# Oryza sativa AMY1.4 Alpha-amylase isozyme 3E

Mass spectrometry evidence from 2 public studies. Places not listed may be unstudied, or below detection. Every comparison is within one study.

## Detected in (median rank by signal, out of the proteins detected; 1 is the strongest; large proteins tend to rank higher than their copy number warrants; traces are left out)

- cultured cells — rank 490 of 1900 (1 study)
- seed — rank 2400 of 6000 (1 study)

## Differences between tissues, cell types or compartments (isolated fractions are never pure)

- seed vs leaf, in Oryza sativa: 6.9x higher (n=3)